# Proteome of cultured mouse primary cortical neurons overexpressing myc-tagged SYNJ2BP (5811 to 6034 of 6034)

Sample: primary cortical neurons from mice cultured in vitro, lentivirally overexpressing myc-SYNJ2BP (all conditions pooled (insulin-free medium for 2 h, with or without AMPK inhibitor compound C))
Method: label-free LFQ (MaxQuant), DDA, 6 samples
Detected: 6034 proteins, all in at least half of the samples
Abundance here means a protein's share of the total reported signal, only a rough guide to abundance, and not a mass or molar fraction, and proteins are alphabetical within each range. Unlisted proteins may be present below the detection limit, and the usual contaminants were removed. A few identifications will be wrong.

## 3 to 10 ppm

| gene | protein id | protein name |
| --- | --- | --- |
| 2310061I04Rik | B8JJ66 | RIKEN cDNA 2310061I04 gene |
| Abca2 | P41234 | ATP-binding cassette sub-family A member 2 |
| Acad11 | Q80XL6 | Acyl-CoA dehydrogenase family member 11 |
| Ankrd13a | Q80UP5 | Ankyrin repeat domain-containing protein 13A |
| Arhgef1 | Q61210 | Rho guanine nucleotide exchange factor 1 |
| Arhgef17 | Q80U35 | Rho guanine nucleotide exchange factor 17 |
| Arhgef26 | D3YYY8 | Rho guanine nucleotide exchange factor 26 |
| Atad2 | Q8CDM1 | ATPase family AAA domain-containing protein 2 |
| AW551984 | Q8BGF0 | von Willebrand factor A domain-containing protein 5A |
| B3galt1 | O54904 | Beta-1,3-galactosyltransferase 1 |
| B4galt3 | Q91YY2 | Beta-1,4-galactosyltransferase 3 |
| Ca2 | P00920 | Carbonic anhydrase 2 |
| Cand2 | Q6ZQ73 | Cullin-associated NEDD8-dissociated protein 2 |
| Casc3 | Q8K3W3 | Protein CASC3 |
| Castor2 | Q8CAB8 | Cytosolic arginine sensor for mTORC1 subunit 2 |
| Ccdc136 | Q3TVA9 | Coiled-coil domain-containing protein 136 |
| Ccnh | Q61458 | Cyclin-H |
| Cdk4 | P30285 | Cyclin-dependent kinase 4 |
| Cdk5r1 | P61809 | Cyclin-dependent kinase 5 activator 1 |
| Chchd7 | Q8K2Q5 | Coiled-coil-helix-coiled-coil-helix domain-containing protein 7 |
| Chga | P26339 | Chromogranin-A |
| Chgb | P16014 | Secretogranin-1 |
| Chpf2 | Q3UU43 | Hexosyltransferase |
| Chsy1 | Q6ZQ11 | Chondroitin sulfate synthase 1 |
| Clybl | Q8R4N0 | Citramalyl-CoA lyase, mitochondrial |
| Cog8 | Q9JJA2 | Conserved oligomeric Golgi complex subunit 8 |
| Cradd | O88843 | Death domain-containing protein CRADD |
| Ctdp1 | Q7TSG2 | RNA polymerase II subunit A C-terminal domain phosphatase |
| Dact3 | Q0PHV7 | Dapper homolog 3 |
| Dbndd1 | Q9CZ00 | Dysbindin domain-containing protein 1 |
| Dhx35 | Q8K1G9 | Probable ATP-dependent RNA helicase DHX35 |
| Dlg5 | E9Q9R9 | Disks large homolog 5 |
| Dnajb5 | O89114 | DnaJ homolog subfamily B member 5 |
| Dnajc24 | Q91ZF0 | DnaJ homolog subfamily C member 24 |
| Dpagt1 | P42867 | UDP-N-acetylglucosamine--dolichyl-phosphate N-acetylglucosaminephosphotransferase |
| Dph1 | Q5NCQ5 | 2-(3-amino-3-carboxypropyl)histidine synthase subunit 1 |
| Dtnbp1 | Q91WZ8 | Dysbindin |
| Edrf1 | Q6GQV7 | Erythroid differentiation-related factor 1 |
| Ercc4 | Q9QZD4 | DNA repair endonuclease XPF |
| Ero1b | Q8R2E9 | ERO1-like protein beta |
| Esf1 | Q3V1V3 | ESF1 homolog |
| Esrra/Esrrb | O08580 | Steroid hormone receptor ERR1 |
| Fam241a | Q9CZL2 | Uncharacterized protein FAM241A |
| Fbxo28 | Q8BIG4 | F-box only protein 28 |
| Fbxo6 | Q9QZN4 | F-box only protein 6 |
| Fmo1 | P50285 | Flavin-containing monooxygenase 1 |
| Fn1 | P11276 | Fibronectin |
| Gab1 | Q9QYY0 | GRB2-associated-binding protein 1 |
| Gas6 | Q61592 | Growth arrest-specific protein 6 |
| Gdpgp1 | Q3TLS3 | GDP-D-glucose phosphorylase 1 |
| Gmeb2 | P58929 | Glucocorticoid modulatory element-binding protein 2 |
| Gnpnat1 | Q9JK38 | Glucosamine 6-phosphate N-acetyltransferase |
| Gpcpd1 | Q8C0L9 | Glycerophosphocholine phosphodiesterase GPCPD1 |
| Gprasp2 | Q8BUY8 | G-protein coupled receptor-associated sorting protein 2 |
| Gtf2h1 | Q9DBA9 | General transcription factor IIH subunit 1 |
| Homer2 | Q9QWW1 | Homer protein homolog 2 |
| Hycc2 | Q8C729 | Hyccin 2 |
| Ibtk | Q6ZPR6 | Inhibitor of Bruton tyrosine kinase |
| Ift122 | Q6NWV3 | Intraflagellar transport protein 122 homolog |
| Ift20 | Q61025 | Intraflagellar transport protein 20 homolog |
| Ift46 | Q9DB07 | Intraflagellar transport protein 46 homolog |
| Igfbpl1 | Q80W15 | Insulin-like growth factor-binding protein-like 1 |
| Inip | Q3TXT3 | SOSS complex subunit C |
| Ipo8 | Q7TMY7 | Importin-8 |
| Kdm5c/Kdm5d | P41230 | Lysine-specific demethylase 5C |
| Keap1 | Q9Z2X8 | Kelch-like ECH-associated protein 1 |
| Kifc1 | Q9QWT9 | Kinesin-like protein KIFC1 |
| Kifc3 | O35231 | Kinesin-like protein KIFC3 |
| Klhdc4 | Q921I2 | Kelch domain-containing protein 4 |
| Krit1 | Q6S5J6 | Krev interaction trapped protein 1 |
| Leng8 | Q8CBY3 | Leukocyte receptor cluster member 8 homolog |
| Lrfn3 | Q8BLY3 | Leucine-rich repeat and fibronectin type-III domain-containing protein 3 |
| Lrif1 | Q8CDD9 | Ligand-dependent nuclear receptor-interacting factor 1 |
| Lsg1 | Q3UM18 | Large subunit GTPase 1 homolog |
| Maf1 | Q9D0U6 | Repressor of RNA polymerase III transcription MAF1 homolog |
| Med12 | A2AGH6 | Mediator of RNA polymerase II transcription subunit 12 |
| Med17 | Q8VCD5 | Mediator of RNA polymerase II transcription subunit 17 |
| Med29 | Q9DB91 | Mediator of RNA polymerase II transcription subunit 29 |
| Med31 | Q9CXU1 | Mediator of RNA polymerase II transcription subunit 31 |
| Mib2 | Q8R516 | E3 ubiquitin-protein ligase MIB2 |
| Miga1 | Q4QQM5 | Mitoguardin 1 |
| Mindy3 | Q9CV28 | Ubiquitin carboxyl-terminal hydrolase MINDY-3 |
| Moap1 | Q9ERH6 | Modulator of apoptosis 1 |
| Mon1a | Q6PDG8 | Vacuolar fusion protein MON1 homolog A |
| Mroh1 | E0CZ22 | Maestro heat-like repeat-containing protein family member 1 |
| Mrtfb | P59759 | Myocardin-related transcription factor B |
| Mtfmt | Q9D799 | Methionyl-tRNA formyltransferase, mitochondrial |
| Mtfp1 | Q9CRB8 | Mitochondrial fission process protein 1 |
| Mtrf1l | Q8BJU9 | Peptide chain release factor 1-like, mitochondrial |
| Naaa | Q9D7V9 | N-acylethanolamine-hydrolyzing acid amidase |
| Nexn | Q7TPW1 | Nexilin |
| Nfil3 | O08750 | Nuclear factor interleukin-3-regulated protein |
| Nlrx1 | Q3TL44 | NLR family member X1 |
| Nmd3 | Q99L48 | 60S ribosomal export protein NMD3 |
| Nme4 | Q9WV84 | Nucleoside diphosphate kinase, mitochondrial |
| Ntan1 | Q64311 | Protein N-terminal asparagine amidohydrolase |
| Nyap2 | Q8BM65 | Neuronal tyrosine-phosphorylated phosphoinositide-3-kinase adapter 2 |
| Optn | Q8K3K8 | Optineurin |
| Osbpl10 | S4R1M9 | Oxysterol-binding protein-related protein 10 |
| Pank3/Pank2 | Q8R2W9 | Pantothenate kinase 3 |
| Pcnx3 | Q8VI59 | Pecanex-like protein 3 |
| Pcsk1 | P63239 | Neuroendocrine convertase 1 |
| Pcsk2 | P21661 | Neuroendocrine convertase 2 |
| Pecr | Q99MZ7 | Peroxisomal trans-2-enoyl-CoA reductase |
| Pid1 | Q3UBG2 | PTB-containing, cubilin and LRP1-interacting protein |
| Pigo | Q9JJI6 | GPI ethanolamine phosphate transferase 3, catalytic subunit |
| Pik3cd | O35904 | Phosphatidylinositol 4,5-bisphosphate 3-kinase catalytic subunit delta isoform |
| Polr1a | O35134 | DNA-directed RNA polymerase I subunit RPA1 |
| Pou6f1 | Q07916 | POU domain, class 6, transcription factor 1 |
| Ppp1r3e | Q8BRJ4 | Protein phosphatase 1 regulatory subunit 3E |
| Prcc | Q9EQC8 | Papillary Renal Cell carcinoma (Translocation-associated) |
| Pxmp2 | P42925 | Peroxisomal membrane protein 2 |
| Pxn | Q8VI36 | Paxillin |
| Rbm12b1 | Q80YR9 | RNA-binding protein 12B-A |
| Rcbtb1 | Q6NXM2 | RCC1 and BTB domain-containing protein 1 |
| Rfc1 | P35601 | Replication factor C subunit 1 |
| Rnf113a2 | Q14B01 | Ring finger protein 113A2 |
| Rngtt | O55236 | mRNA-capping enzyme |
| Rnpc3 | Q3UZ01 | RNA-binding region-containing protein 3 |
| Rundc1 | Q0VDN7 | RUN domain-containing protein 1 |
| Samd10 | Q7TST3 | Sterile alpha motif domain-containing protein 10 |
| Samhd1 | Q60710 | Deoxynucleoside triphosphate triphosphohydrolase SAMHD1 |
| Scn3a | A2ASI5 | Sodium channel protein type 3 subunit alpha |
| Sema4a | Q62178 | Semaphorin-4A |
| Sfmbt1 | Q9JMD1 | Scm-like with four MBT domains protein 1 |
| Sh3rf1 | Q69ZI1 | E3 ubiquitin-protein ligase SH3RF1 |
| Shisa4 | Q8CA71 | Protein shisa-4 |
| Sik2 | Q8CFH6 | Serine/threonine-protein kinase SIK2 |
| Slc25a19 | Q9DAM5 | Mitochondrial thiamine pyrophosphate carrier |
| Slc25a24 | Q8BMD8 | Mitochondrial adenyl nucleotide antiporter SLC25A24 |
| Slc25a53 | E9PZF7 | Solute carrier family 25, member 53 |
| Slc30a6 | Q8BJM5 | Zinc transporter 6 |
| Slc45a1 | Q8BIV7 | Proton-associated sugar transporter A |
| Slc4a1ap | E9Q585 | Solute carrier family 4 (anion exchanger), member 1, adaptor protein |
| Slitrk5 | Q810B7 | SLIT and NTRK-like protein 5 |
| Slx4ip | Q9D7Y9 | Protein SLX4IP |
| Smim14 | Q91VT8 | Small integral membrane protein 14 |
| Smpdl3a | P70158 | Cyclic GMP-AMP phosphodiesterase SMPDL3A |
| Snx25 | Q3ZT31 | Sorting nexin-25 |
| Sorcs3 | Q8VI51 | VPS10 domain-containing receptor SorCS3 |
| Sowahc | Q8C0J6 | Ankyrin repeat domain-containing protein SOWAHC |
| Sstr2 | P30875 | Somatostatin receptor type 2 |
| St3gal1 | P54751 | CMP-N-acetylneuraminate-beta-galactosamide-alpha-2,3-sialyltransferase 1 |
| Stk11ip | Q3TAA7 | Serine/threonine-protein kinase 11-interacting protein |
| Stk16 | O88697 | Serine/threonine-protein kinase 16 |
| Swi5 | Q8K3D3 | DNA repair protein SWI5 homolog |
| Tada1 | Q99LM9 | Transcriptional adapter 1 |
| Taok3 | Q8BYC6 | Serine/threonine-protein kinase TAO3 |
| Tatdn2 | F8VQE6 | TatD DNase domain containing 2 |
| Tbc1d12 | Q6A039 | TBC1 domain family member 12 |
| Tgs1 | Q923W1 | Trimethylguanosine synthase |
| Thg1l | Q9CY52 | Probable tRNA(His) guanylyltransferase |
| Thsd7a | Q69ZU6 | Thrombospondin type-1 domain-containing protein 7A |
| Tmem132b | F7BAB2 | Transmembrane protein 132B |
| Tpst1 | O70281 | Protein-tyrosine sulfotransferase 1 |
| Traf3 | Q60803 | TNF receptor-associated factor 3 |
| Tssc4 | Q9JHE7 | U5 small nuclear ribonucleoprotein TSSC4 |
| Ttc13 | A0A338P6N2 | Tetratricopeptide repeat domain 13 |
| Ttc17 | E9PVB5 | Tetratricopeptide repeat protein 17 |
| Ttc27 | Q8CD92 | Tetratricopeptide repeat protein 27 |
| Ubr7 | Q8BU04 | Putative E3 ubiquitin-protein ligase UBR7 |
| Unc5d | Q8K1S2 | Netrin receptor UNC5D |
| Usp28 | Q5I043 | Ubiquitin carboxyl-terminal hydrolase 28 |
| Utp25 | Q8BTT6 | U3 small nucleolar RNA-associated protein 25 homolog |
| Zbtb33 | Q8BN78 | Transcriptional regulator Kaiso |
| Zcrb1 | Q9CZ96 | Zinc finger CCHC-type and RNA-binding motif-containing protein 1 |
| Zfand6 | Q9DCH6 | AN1-type zinc finger protein 6 |
| Zfp91 | Q62511 | E3 ubiquitin-protein ligase ZFP91 |
| Znf24 | Q91VN1 | Zinc finger protein 24 |
| Znf579 | Q80VM4 | Zinc finger protein 579 |
| Znf652 | Q5DU09 | Zinc finger protein 652 |
| Znf711/Zfy2/Zfy1 | A2ANX9 | Zinc finger protein 711 |
| Zrsr2-ps1 | Q64707 | U2 small nuclear ribonucleoprotein auxiliary factor 35 kDa subunit-related protein 2-like |
| Zswim8 | Q3UHH1 | Zinc finger SWIM domain-containing protein 8 |

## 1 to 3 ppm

| gene name | accession | protein |
| --- | --- | --- |
| Aasdhppt | Q9CQF6 | L-aminoadipate-semialdehyde dehydrogenase-phosphopantetheinyl transferase |
| Alkbh5 | Q3TSG4 | RNA demethylase ALKBH5 |
| Anapc13 | Q8R034 | Anaphase-promoting complex subunit 13 |
| Ankrd52 | Q8BTI7 | Serine/threonine-protein phosphatase 6 regulatory ankyrin repeat subunit C |
| Ap5b1 | Q3TAP4 | AP-5 complex subunit beta-1 |
| Arel1 | Q8CHG5 | Apoptosis-resistant E3 ubiquitin protein ligase 1 |
| Arpin | Q9D0A3 | Arpin |
| Brwd3 | A2AHJ4 | Bromodomain and WD repeat-containing protein 3 |
| Btbd9 | Q8C726 | BTB/POZ domain-containing protein 9 |
| Ccdc120 | A0A286YDD1 | Coiled-coil domain containing 120 |
| Ccdc88c | Q6VGS5 | Protein Daple |
| Cyhr1 | Q9QXA1 | Cysteine and histidine-rich protein 1 |
| Ddx31 | Q6NZQ2 | ATP-dependent DNA helicase DDX31 |
| Ddx55 | Q6ZPL9 | ATP-dependent RNA helicase DDX55 |
| Drosha | Q5HZJ0 | Ribonuclease 3 |
| Epha7 | Q61772 | Ephrin type-A receptor 7 |
| Fbxl15 | Q91W61 | F-box/LRR-repeat protein 15 |
| Fos | P01101 | Protein c-Fos |
| Gal3st3 | P61315 | Galactose-3-O-sulfotransferase 3 |
| Grm8 | P47743 | Metabotropic glutamate receptor 8 |
| Ift81 | O35594 | Intraflagellar transport protein 81 homolog |
| Kctd10 | Q922M3 | BTB/POZ domain-containing adapter for CUL3-mediated RhoA degradation protein 3 |
| Kif13b | E9Q4K7 | Kinesin-like protein |
| Limk2 | O54785 | LIM domain kinase 2 |
| Lrfn2 | Q80TG9 | Leucine-rich repeat and fibronectin type-III domain-containing protein 2 |
| Lrrc14 | Q8VC16 | Leucine-rich repeat-containing protein 14 |
| Mageh1 | Q9NWG9 | Melanoma-associated antigen H1 |
| Mpp7 | Q8BVD5 | MAGUK p55 subfamily member 7 |
| Ncor1 | Q60974 | Nuclear receptor corepressor 1 |
| Paox | Q8C0L6 | Peroxisomal N(1)-acetyl-spermine/spermidine oxidase |
| Pcmtd1 | P59913 | Protein-L-isoaspartate O-methyltransferase domain-containing protein 1 |
| Ptk2b | Q9QVP9 | Protein-tyrosine kinase 2-beta |
| Rcor2 | Q8C796 | REST corepressor 2 |
| Rims2 | Q9EQZ7 | Regulating synaptic membrane exocytosis protein 2 |
| Rnaseh2a | Q9CWY8 | Ribonuclease H2 subunit A |
| Setdb1 | O88974 | Histone-lysine N-methyltransferase SETDB1 |
| Sgsm2 | Q80U12 | Small G protein signaling modulator 2 |
| Shank3 | Q4ACU6 | SH3 and multiple ankyrin repeat domains protein 3 |
| Slc7a14 | Q8BXR1 | Solute carrier family 7 member 14 |
| Snx14 | Q8BHY8 | Sorting nexin-14 |
| St6galnac5 | Q9QYJ1 | Alpha-N-acetylgalactosaminide alpha-2,6-sialyltransferase 5 |
| Tada2b | D3YW26 | Transcriptional adaptor 2B |
| Trim13 | Q9CYB0 | E3 ubiquitin-protein ligase TRIM13 |
| Trmt61a | Q80XC2 | tRNA (adenine(58)-N(1))-methyltransferase catalytic subunit TRMT61A |
| Twnk | Q8CIW5 | Twinkle mtDNA helicase |
| Uap1l1 | Q3TW96 | UDP-N-acetylhexosamine pyrophosphorylase-like protein 1 |
| Usp34 | Q6ZQ93 | Ubiquitin carboxyl-terminal hydrolase 34 |
| Vwa5a | Q99KC8 | von Willebrand factor A domain-containing protein 5A |
| Xpo6 | Q924Z6 | Exportin-6 |
| Yeats2 | Q3TUF7 | YEATS domain-containing protein 2 |